## Chlorophyll a-b binding protein, chloroplastic (LOC101249002) in Solanum lycopersicum

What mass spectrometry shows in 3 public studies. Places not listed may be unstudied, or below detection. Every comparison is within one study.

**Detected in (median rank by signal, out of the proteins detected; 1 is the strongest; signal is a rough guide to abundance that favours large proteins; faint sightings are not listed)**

leaf [rank 14 of 2100 (1 study)]
stamen [rank 850 of 2100 (1 study)]

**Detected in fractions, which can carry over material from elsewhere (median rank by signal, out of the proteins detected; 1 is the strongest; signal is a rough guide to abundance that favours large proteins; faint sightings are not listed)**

phloem exudate [rank 190 of 1900 (1 study)]